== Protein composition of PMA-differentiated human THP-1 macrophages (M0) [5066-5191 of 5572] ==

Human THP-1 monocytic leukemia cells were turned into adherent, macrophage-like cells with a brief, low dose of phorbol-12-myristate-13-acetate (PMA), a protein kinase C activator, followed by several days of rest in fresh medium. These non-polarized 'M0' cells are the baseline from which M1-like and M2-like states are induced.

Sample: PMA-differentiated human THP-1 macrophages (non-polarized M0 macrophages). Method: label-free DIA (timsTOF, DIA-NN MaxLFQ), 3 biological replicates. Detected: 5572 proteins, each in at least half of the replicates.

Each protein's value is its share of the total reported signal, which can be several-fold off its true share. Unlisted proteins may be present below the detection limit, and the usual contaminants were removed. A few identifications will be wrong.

{"rank": 5066, "gene": "EXOG", "accession": "Q9Y2C4", "protein_name": "Nuclease EXOG, mitochondrial", "amount (ppm)": 8.3, "seen_in": "3/3"}
{"rank": 5067, "gene": "COX11", "accession": "Q9Y6N1", "protein_name": "Cytochrome c oxidase assembly protein COX11, mitochondrial", "amount (ppm)": 8.2, "seen_in": "3/3"}
{"rank": 5068, "gene": "TACC3", "accession": "Q9Y6A5", "protein_name": "Transforming acidic coiled-coil-containing protein 3", "amount (ppm)": 8.2, "seen_in": "3/3"}
{"rank": 5069, "gene": "WDR41", "accession": "Q9HAD4", "protein_name": "WD repeat-containing protein 41", "amount (ppm)": 8.2, "seen_in": "3/3"}
{"rank": 5070, "gene": "CD300A", "accession": "Q9UGN4", "protein_name": "CMRF35-like molecule 8", "amount (ppm)": 8.2, "seen_in": "3/3"}
{"rank": 5071, "gene": "ANKRD46", "accession": "Q86W74", "protein_name": "Ankyrin repeat domain-containing protein 46", "amount (ppm)": 8.2, "seen_in": "2/3"}
{"rank": 5072, "gene": "TRIP13", "accession": "Q15645", "protein_name": "Pachytene checkpoint protein 2 homolog", "amount (ppm)": 8.2, "seen_in": "3/3"}
{"rank": 5073, "gene": "OGFOD1", "accession": "Q8N543", "protein_name": "Prolyl 3-hydroxylase OGFOD1", "amount (ppm)": 8.2, "seen_in": "2/3"}
{"rank": 5074, "gene": "WDHD1", "accession": "O75717", "protein_name": "WD repeat and HMG-box DNA-binding protein 1", "amount (ppm)": 8.2, "seen_in": "3/3"}
{"rank": 5075, "gene": "CCDC32", "accession": "Q9BV29", "protein_name": "Coiled-coil domain-containing protein 32", "amount (ppm)": 8.2, "seen_in": "3/3"}
{"rank": 5076, "gene": "ZFP91", "accession": "Q96JP5", "protein_name": "E3 ubiquitin-protein ligase ZFP91", "amount (ppm)": 8.2, "seen_in": "3/3"}
{"rank": 5077, "gene": "PHF8", "accession": "Q9UPP1", "protein_name": "Histone lysine demethylase PHF8", "amount (ppm)": 8.2, "seen_in": "2/3"}
{"rank": 5078, "gene": "PARP16", "accession": "Q8N5Y8", "protein_name": "Protein mono-ADP-ribosyltransferase PARP16", "amount (ppm)": 8.2, "seen_in": "2/3"}
{"rank": 5079, "gene": "RABEPK", "accession": "Q7Z6M1", "protein_name": "Rab9 effector protein with kelch motifs", "amount (ppm)": 8.2, "seen_in": "2/3"}
{"rank": 5080, "gene": "UXT", "accession": "Q9UBK9", "protein_name": "Protein UXT", "amount (ppm)": 8.1, "seen_in": "3/3"}
{"rank": 5081, "gene": "EMILIN2", "accession": "Q9BXX0", "protein_name": "EMILIN-2", "amount (ppm)": 8.1, "seen_in": "3/3"}
{"rank": 5082, "gene": "ABI2", "accession": "Q9NYB9", "protein_name": "Abl interactor 2", "amount (ppm)": 8.1, "seen_in": "3/3"}
{"rank": 5083, "gene": "HECA", "accession": "Q9UBI9", "protein_name": "Headcase protein homolog", "amount (ppm)": 8.1, "seen_in": "3/3"}
{"rank": 5084, "gene": "PITPNM1", "accession": "O00562", "protein_name": "Membrane-associated phosphatidylinositol transfer protein 1", "amount (ppm)": 8.1, "seen_in": "2/3"}
{"rank": 5085, "gene": "DHDDS", "accession": "Q86SQ9", "protein_name": "Dehydrodolichyl diphosphate synthase complex subunit DHDDS", "amount (ppm)": 8.1, "seen_in": "2/3"}
{"rank": 5086, "gene": "SETX", "accession": "Q7Z333", "protein_name": "Probable helicase senataxin", "amount (ppm)": 8.1, "seen_in": "3/3"}
{"rank": 5087, "gene": "PRKCI", "accession": "P41743", "protein_name": "Protein kinase C iota type", "amount (ppm)": 8.1, "seen_in": "3/3"}
{"rank": 5088, "gene": "ANKRD10", "accession": "Q9NXR5", "protein_name": "Ankyrin repeat domain-containing protein 10", "amount (ppm)": 8.1, "seen_in": "3/3"}
{"rank": 5089, "gene": "AHCYL2", "accession": "Q96HN2", "protein_name": "Adenosylhomocysteinase 3", "amount (ppm)": 8.1, "seen_in": "2/3"}
{"rank": 5090, "gene": "RAB39A", "accession": "Q14964", "protein_name": "Ras-related protein Rab-39A", "amount (ppm)": 8.1, "seen_in": "2/3"}
{"rank": 5091, "gene": "MITF", "accession": "O75030", "protein_name": "Microphthalmia-associated transcription factor", "amount (ppm)": 8.1, "seen_in": "3/3"}
{"rank": 5092, "gene": "TDRD7", "accession": "Q8NHU6", "protein_name": "Tudor domain-containing protein 7", "amount (ppm)": 8, "seen_in": "3/3"}
{"rank": 5093, "gene": "SDHAF2", "accession": "Q9NX18", "protein_name": "Succinate dehydrogenase assembly factor 2, mitochondrial", "amount (ppm)": 8, "seen_in": "3/3"}
{"rank": 5094, "gene": "PRNP", "accession": "P04156", "protein_name": "Major prion protein", "amount (ppm)": 8, "seen_in": "3/3"}
{"rank": 5095, "gene": "TTC5", "accession": "Q8N0Z6", "protein_name": "Tetratricopeptide repeat protein 5", "amount (ppm)": 8, "seen_in": "3/3"}
{"rank": 5096, "gene": "MIDEAS", "accession": "Q6PJG2", "protein_name": "Mitotic deacetylase-associated SANT domain protein", "amount (ppm)": 8, "seen_in": "2/3"}
{"rank": 5097, "gene": "PPP1R12C", "accession": "Q9BZL4", "protein_name": "Protein phosphatase 1 regulatory subunit 12C", "amount (ppm)": 8, "seen_in": "3/3"}
{"rank": 5098, "gene": "RCE1", "accession": "Q9Y256", "protein_name": "CAAX prenyl protease 2", "amount (ppm)": 8, "seen_in": "3/3"}
{"rank": 5099, "gene": "ANKRD13A", "accession": "Q8IZ07", "protein_name": "Ankyrin repeat domain-containing protein 13A", "amount (ppm)": 8, "seen_in": "3/3"}
{"rank": 5100, "gene": "RETSAT", "accession": "Q6NUM9", "protein_name": "All-trans-retinol 13,14-reductase", "amount (ppm)": 8, "seen_in": "3/3"}
{"rank": 5101, "gene": "MRPL32", "accession": "Q9BYC8", "protein_name": "Large ribosomal subunit protein bL32m", "amount (ppm)": 8, "seen_in": "3/3"}
{"rank": 5102, "gene": "HAUS4", "accession": "Q9H6D7", "protein_name": "HAUS augmin-like complex subunit 4", "amount (ppm)": 7.9, "seen_in": "3/3"}
{"rank": 5103, "gene": "FAM120C", "accession": "Q9NX05", "protein_name": "Constitutive coactivator of PPAR-gamma-like protein 2", "amount (ppm)": 7.9, "seen_in": "3/3"}
{"rank": 5104, "gene": "IRF2BP1", "accession": "Q8IU81", "protein_name": "Interferon regulatory factor 2-binding protein 1", "amount (ppm)": 7.9, "seen_in": "3/3"}
{"rank": 5105, "gene": "ZBTB8OS", "accession": "Q8IWT0", "protein_name": "Protein archease", "amount (ppm)": 7.9, "seen_in": "3/3"}
{"rank": 5106, "gene": "MAP2K5", "accession": "Q13163", "protein_name": "Dual specificity mitogen-activated protein kinase kinase 5", "amount (ppm)": 7.9, "seen_in": "3/3"}
{"rank": 5107, "gene": "RAB24", "accession": "Q969Q5", "protein_name": "Ras-related protein Rab-24", "amount (ppm)": 7.9, "seen_in": "3/3"}
{"rank": 5108, "gene": "PHF14", "accession": "O94880", "protein_name": "PHD finger protein 14", "amount (ppm)": 7.9, "seen_in": "3/3"}
{"rank": 5109, "gene": "CWF19L2", "accession": "Q2TBE0", "protein_name": "CWF19-like protein 2", "amount (ppm)": 7.9, "seen_in": "2/3"}
{"rank": 5110, "gene": "MCEMP1", "accession": "Q8IX19", "protein_name": "Mast cell-expressed membrane protein 1", "amount (ppm)": 7.9, "seen_in": "3/3"}
{"rank": 5111, "gene": "MACO1", "accession": "Q8N5G2", "protein_name": "Macoilin", "amount (ppm)": 7.9, "seen_in": "3/3"}
{"rank": 5112, "gene": "UXS1", "accession": "Q8NBZ7", "protein_name": "UDP-glucuronic acid decarboxylase 1", "amount (ppm)": 7.9, "seen_in": "3/3"}
{"rank": 5113, "gene": "SAP30", "accession": "O75446", "protein_name": "Histone deacetylase complex subunit SAP30", "amount (ppm)": 7.9, "seen_in": "3/3"}
{"rank": 5114, "gene": "CEP85", "accession": "Q6P2H3", "protein_name": "Centrosomal protein of 85 kDa", "amount (ppm)": 7.9, "seen_in": "2/3"}
{"rank": 5115, "gene": "TTC17", "accession": "Q96AE7", "protein_name": "Tetratricopeptide repeat protein 17", "amount (ppm)": 7.9, "seen_in": "2/3"}
{"rank": 5116, "gene": "KIF1B", "accession": "O60333", "protein_name": "Kinesin-like protein KIF1B", "amount (ppm)": 7.8, "seen_in": "3/3"}
{"rank": 5117, "gene": "TRIM27", "accession": "P14373", "protein_name": "Zinc finger protein RFP", "amount (ppm)": 7.8, "seen_in": "3/3"}
{"rank": 5118, "gene": "CYB5R4", "accession": "Q7L1T6", "protein_name": "Cytochrome b5 reductase 4", "amount (ppm)": 7.8, "seen_in": "3/3"}
{"rank": 5119, "gene": "TAF12", "accession": "Q16514", "protein_name": "Transcription initiation factor TFIID subunit 12", "amount (ppm)": 7.8, "seen_in": "2/3"}
{"rank": 5120, "gene": "RNF14", "accession": "Q9UBS8", "protein_name": "E3 ubiquitin-protein ligase RNF14", "amount (ppm)": 7.8, "seen_in": "3/3"}
{"rank": 5121, "gene": "TELO2", "accession": "Q9Y4R8", "protein_name": "Telomere length regulation protein TEL2 homolog", "amount (ppm)": 7.8, "seen_in": "2/3"}
{"rank": 5122, "gene": "SLC35A1", "accession": "P78382", "protein_name": "CMP-sialic acid transporter", "amount (ppm)": 7.8, "seen_in": "3/3"}
{"rank": 5123, "gene": "KLHL36", "accession": "Q8N4N3", "protein_name": "Kelch-like protein 36", "amount (ppm)": 7.7, "seen_in": "2/3"}
{"rank": 5124, "gene": "TMEM259", "accession": "Q4ZIN3", "protein_name": "Membralin", "amount (ppm)": 7.7, "seen_in": "3/3"}
{"rank": 5125, "gene": "FUT4", "accession": "P22083", "protein_name": "Alpha-(1,3)-fucosyltransferase 4", "amount (ppm)": 7.7, "seen_in": "3/3"}
{"rank": 5126, "gene": "AP4S1", "accession": "Q9Y587", "protein_name": "AP-4 complex subunit sigma-1", "amount (ppm)": 7.7, "seen_in": "3/3"}
{"rank": 5127, "gene": "AFTPH", "accession": "Q6ULP2", "protein_name": "Aftiphilin", "amount (ppm)": 7.7, "seen_in": "2/3"}
{"rank": 5128, "gene": "ACOT4", "accession": "Q8N9L9", "protein_name": "Peroxisomal succinyl-coenzyme A thioesterase", "amount (ppm)": 7.7, "seen_in": "3/3"}
{"rank": 5129, "gene": "DDX60", "accession": "Q8IY21", "protein_name": "Probable ATP-dependent RNA helicase DDX60", "amount (ppm)": 7.7, "seen_in": "3/3"}
{"rank": 5130, "gene": "ACTR5", "accession": "Q9H9F9", "protein_name": "Actin-related protein 5", "amount (ppm)": 7.6, "seen_in": "3/3"}
{"rank": 5131, "gene": "PHC3", "accession": "Q8NDX5", "protein_name": "Polyhomeotic-like protein 3", "amount (ppm)": 7.6, "seen_in": "3/3"}
{"rank": 5132, "gene": "ABHD3", "accession": "Q8WU67", "protein_name": "Phospholipase ABHD3", "amount (ppm)": 7.6, "seen_in": "2/3"}
{"rank": 5133, "gene": "PDE1B", "accession": "Q01064", "protein_name": "Dual specificity calcium/calmodulin-dependent 3',5'-cyclic nucleotide phosphodiesterase 1B", "amount (ppm)": 7.6, "seen_in": "3/3"}
{"rank": 5134, "gene": "WDR73", "accession": "Q6P4I2", "protein_name": "Integrator complex assembly factor WDR73", "amount (ppm)": 7.6, "seen_in": "3/3"}
{"rank": 5135, "gene": "TRMU", "accession": "O75648", "protein_name": "Mitochondrial tRNA-specific 2-thiouridylase 1", "amount (ppm)": 7.6, "seen_in": "3/3"}
{"rank": 5136, "gene": "ZMYM4", "accession": "Q5VZL5", "protein_name": "Zinc finger MYM-type protein 4", "amount (ppm)": 7.6, "seen_in": "3/3"}
{"rank": 5137, "gene": "CBR3", "accession": "O75828", "protein_name": "Carbonyl reductase [NADPH] 3", "amount (ppm)": 7.6, "seen_in": "3/3"}
{"rank": 5138, "gene": "RIF1", "accession": "Q5UIP0", "protein_name": "Telomere-associated protein RIF1", "amount (ppm)": 7.6, "seen_in": "3/3"}
{"rank": 5139, "gene": "RNF123", "accession": "Q5XPI4", "protein_name": "E3 ubiquitin-protein ligase RNF123", "amount (ppm)": 7.6, "seen_in": "3/3"}
{"rank": 5140, "gene": "PLEKHO1", "accession": "Q53GL0", "protein_name": "Pleckstrin homology domain-containing family O member 1", "amount (ppm)": 7.6, "seen_in": "3/3"}
{"rank": 5141, "gene": "TAF4", "accession": "O00268", "protein_name": "Transcription initiation factor TFIID subunit 4", "amount (ppm)": 7.6, "seen_in": "3/3"}
{"rank": 5142, "gene": "HMCES", "accession": "Q96FZ2", "protein_name": "Abasic site processing protein HMCES", "amount (ppm)": 7.5, "seen_in": "3/3"}
{"rank": 5143, "gene": "SPPL2B", "accession": "Q8TCT7", "protein_name": "Signal peptide peptidase-like 2B", "amount (ppm)": 7.5, "seen_in": "2/3"}
{"rank": 5144, "gene": "TRAPPC9", "accession": "Q96Q05", "protein_name": "Trafficking protein particle complex subunit 9", "amount (ppm)": 7.5, "seen_in": "3/3"}
{"rank": 5145, "gene": "STK3", "accession": "Q13188", "protein_name": "Serine/threonine-protein kinase 3", "amount (ppm)": 7.5, "seen_in": "2/3"}
{"rank": 5146, "gene": "BRD8", "accession": "Q9H0E9", "protein_name": "Bromodomain-containing protein 8", "amount (ppm)": 7.5, "seen_in": "3/3"}
{"rank": 5147, "gene": "NHEJ1", "accession": "Q9H9Q4", "protein_name": "Non-homologous end-joining factor 1", "amount (ppm)": 7.5, "seen_in": "3/3"}
{"rank": 5148, "gene": "TES", "accession": "Q9UGI8", "protein_name": "Testin", "amount (ppm)": 7.5, "seen_in": "2/3"}
{"rank": 5149, "gene": "SLC25A29", "accession": "Q8N8R3", "protein_name": "Mitochondrial basic amino acids transporter", "amount (ppm)": 7.5, "seen_in": "3/3"}
{"rank": 5150, "gene": "SLC25A35", "accession": "Q3KQZ1", "protein_name": "Solute carrier family 25 member 35", "amount (ppm)": 7.5, "seen_in": "3/3"}
{"rank": 5151, "gene": "ATG101", "accession": "Q9BSB4", "protein_name": "Autophagy-related protein 101", "amount (ppm)": 7.4, "seen_in": "2/3"}
{"rank": 5152, "gene": "AP5M1", "accession": "Q9H0R1", "protein_name": "AP-5 complex subunit mu-1", "amount (ppm)": 7.4, "seen_in": "2/3"}
{"rank": 5153, "gene": "PHACTR2", "accession": "O75167", "protein_name": "Phosphatase and actin regulator 2", "amount (ppm)": 7.4, "seen_in": "3/3"}
{"rank": 5154, "gene": "RRP7A", "accession": "Q9Y3A4", "protein_name": "Ribosomal RNA-processing protein 7 homolog A", "amount (ppm)": 7.4, "seen_in": "3/3"}
{"rank": 5155, "gene": "NUP42", "accession": "O15504", "protein_name": "Nucleoporin NUP42", "amount (ppm)": 7.4, "seen_in": "2/3"}
{"rank": 5156, "gene": "TUBGCP6", "accession": "Q96RT7", "protein_name": "Gamma-tubulin complex component 6", "amount (ppm)": 7.4, "seen_in": "3/3"}
{"rank": 5157, "gene": "EDEM2", "accession": "Q9BV94", "protein_name": "ER degradation-enhancing alpha-mannosidase-like protein 2", "amount (ppm)": 7.4, "seen_in": "3/3"}
{"rank": 5158, "gene": "FAM118B", "accession": "Q9BPY3", "protein_name": "Protein FAM118B", "amount (ppm)": 7.4, "seen_in": "2/3"}
{"rank": 5159, "gene": "ABCC10", "accession": "Q5T3U5", "protein_name": "ATP-binding cassette sub-family C member 10", "amount (ppm)": 7.4, "seen_in": "3/3"}
{"rank": 5160, "gene": "SLC2A5", "accession": "P22732", "protein_name": "Solute carrier family 2, facilitated glucose transporter member 5", "amount (ppm)": 7.4, "seen_in": "3/3"}
{"rank": 5161, "gene": "MKRN1", "accession": "Q9UHC7", "protein_name": "E3 ubiquitin-protein ligase makorin-1", "amount (ppm)": 7.4, "seen_in": "3/3"}
{"rank": 5162, "gene": "TDRD3", "accession": "Q9H7E2", "protein_name": "Tudor domain-containing protein 3", "amount (ppm)": 7.4, "seen_in": "3/3"}
{"rank": 5163, "gene": "PYCR1", "accession": "P32322", "protein_name": "Pyrroline-5-carboxylate reductase 1, mitochondrial", "amount (ppm)": 7.4, "seen_in": "3/3"}
{"rank": 5164, "gene": "CTNND1", "accession": "O60716", "protein_name": "Catenin delta-1", "amount (ppm)": 7.4, "seen_in": "3/3"}
{"rank": 5165, "gene": "CCPG1", "accession": "Q9ULG6", "protein_name": "Cell cycle progression protein 1", "amount (ppm)": 7.3, "seen_in": "2/3"}
{"rank": 5166, "gene": "MRPL51", "accession": "Q4U2R6", "protein_name": "Large ribosomal subunit protein mL51", "amount (ppm)": 7.3, "seen_in": "2/3"}
{"rank": 5167, "gene": "ISG20L2", "accession": "Q9H9L3", "protein_name": "Interferon-stimulated 20 kDa exonuclease-like 2", "amount (ppm)": 7.3, "seen_in": "2/3"}
{"rank": 5168, "gene": "WDR59", "accession": "Q6PJI9", "protein_name": "GATOR2 complex protein WDR59", "amount (ppm)": 7.3, "seen_in": "3/3"}
{"rank": 5169, "gene": "PHF2", "accession": "O75151", "protein_name": "Lysine-specific demethylase PHF2", "amount (ppm)": 7.3, "seen_in": "3/3"}
{"rank": 5170, "gene": "PIK3R2", "accession": "O00459", "protein_name": "Phosphatidylinositol 3-kinase regulatory subunit beta", "amount (ppm)": 7.2, "seen_in": "2/3"}
{"rank": 5171, "gene": "ZNF346", "accession": "Q9UL40", "protein_name": "Zinc finger protein 346", "amount (ppm)": 7.2, "seen_in": "3/3"}
{"rank": 5172, "gene": "MAP3K20", "accession": "Q9NYL2", "protein_name": "Mitogen-activated protein kinase kinase kinase 20", "amount (ppm)": 7.2, "seen_in": "3/3"}
{"rank": 5173, "gene": "HIF1AN", "accession": "Q9NWT6", "protein_name": "Hypoxia-inducible factor 1-alpha inhibitor", "amount (ppm)": 7.2, "seen_in": "3/3"}
{"rank": 5174, "gene": "ZNF22", "accession": "P17026", "protein_name": "Zinc finger protein 22", "amount (ppm)": 7.2, "seen_in": "2/3"}
{"rank": 5175, "gene": "TBPL1", "accession": "P62380", "protein_name": "TATA box-binding protein-like 1", "amount (ppm)": 7.2, "seen_in": "3/3"}
{"rank": 5176, "gene": "PLXNA1", "accession": "Q9UIW2", "protein_name": "Plexin-A1", "amount (ppm)": 7.2, "seen_in": "3/3"}
{"rank": 5177, "gene": "MTFMT", "accession": "Q96DP5", "protein_name": "Methionyl-tRNA formyltransferase, mitochondrial", "amount (ppm)": 7.2, "seen_in": "3/3"}
{"rank": 5178, "gene": "POLG", "accession": "P54098", "protein_name": "DNA polymerase subunit gamma-1", "amount (ppm)": 7.2, "seen_in": "2/3"}
{"rank": 5179, "gene": "EIF4E2", "accession": "O60573", "protein_name": "Eukaryotic translation initiation factor 4E type 2", "amount (ppm)": 7.2, "seen_in": "3/3"}
{"rank": 5180, "gene": "COA4", "accession": "Q9NYJ1", "protein_name": "Cytochrome c oxidase assembly factor 4 homolog, mitochondrial", "amount (ppm)": 7.2, "seen_in": "3/3"}
{"rank": 5181, "gene": "TRAPPC10", "accession": "P48553", "protein_name": "Trafficking protein particle complex subunit 10", "amount (ppm)": 7.2, "seen_in": "3/3"}
{"rank": 5182, "gene": "ACYP1", "accession": "P07311", "protein_name": "Acylphosphatase-1", "amount (ppm)": 7.1, "seen_in": "3/3"}
{"rank": 5183, "gene": "ZNF428", "accession": "Q96B54", "protein_name": "Zinc finger protein 428", "amount (ppm)": 7.1, "seen_in": "3/3"}
{"rank": 5184, "gene": "MTRR", "accession": "Q9UBK8", "protein_name": "Methionine synthase reductase", "amount (ppm)": 7.1, "seen_in": "3/3"}
{"rank": 5185, "gene": "DYNLT1", "accession": "P63172", "protein_name": "Dynein light chain Tctex-type 1", "amount (ppm)": 7.1, "seen_in": "3/3"}
{"rank": 5186, "gene": "DDX59", "accession": "Q5T1V6", "protein_name": "Probable ATP-dependent RNA helicase DDX59", "amount (ppm)": 7.1, "seen_in": "3/3"}
{"rank": 5187, "gene": "CIAO3", "accession": "Q9H6Q4", "protein_name": "Cytosolic iron-sulfur assembly component 3", "amount (ppm)": 7.1, "seen_in": "3/3"}
{"rank": 5188, "gene": "NUSAP1", "accession": "Q9BXS6", "protein_name": "Nucleolar and spindle-associated protein 1", "amount (ppm)": 7.1, "seen_in": "2/3"}
{"rank": 5189, "gene": "TTI1", "accession": "O43156", "protein_name": "TELO2-interacting protein 1 homolog", "amount (ppm)": 7.1, "seen_in": "3/3"}
{"rank": 5190, "gene": "OAS1", "accession": "P00973", "protein_name": "2'-5'-oligoadenylate synthase 1", "amount (ppm)": 7.1, "seen_in": "3/3"}
{"rank": 5191, "gene": "KDM5A", "accession": "P29375", "protein_name": "Lysine-specific demethylase 5A", "amount (ppm)": 7.1, "seen_in": "2/3"}